**CTHT_0011760 (60S ribosomal protein l21-like protein) in Chaetomium thermophilum [G0S0Z3]**

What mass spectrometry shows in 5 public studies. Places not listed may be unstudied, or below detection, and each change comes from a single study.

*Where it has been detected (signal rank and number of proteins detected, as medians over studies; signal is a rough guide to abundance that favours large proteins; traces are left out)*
• cultured cells; #36 of 5000 (1 study)
• mycelium; #520 of 3700 (1 study)

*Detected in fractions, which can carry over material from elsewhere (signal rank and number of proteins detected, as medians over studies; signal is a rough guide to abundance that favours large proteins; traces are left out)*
• cultured cells, high-molecular-weight SEC fractions; #56 of 3000 (1 study)

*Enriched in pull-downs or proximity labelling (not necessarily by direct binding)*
• Naa15 pull-down vs untagged wild-type control, in IgG-Sepharose TAP pull-outs from mycelium of Chaetomium thermophilum: 4.7x (n=3)
• SND3-TwinStrep/CCDC47-FLAG pull-down vs wild-type control pull-down, in anti-FLAG pull-downs from Chaetomium thermophilum membranes: 4.1x (n=4)
• SND3-TwinStrep/CCDC47-FLAG pull-down vs wild-type control pull-down, both in the ribosome-pellet fraction, in ribosome-pellet fraction of anti-FLAG pull-downs from Chaetomium thermophilum membranes: 2.7x (n=4)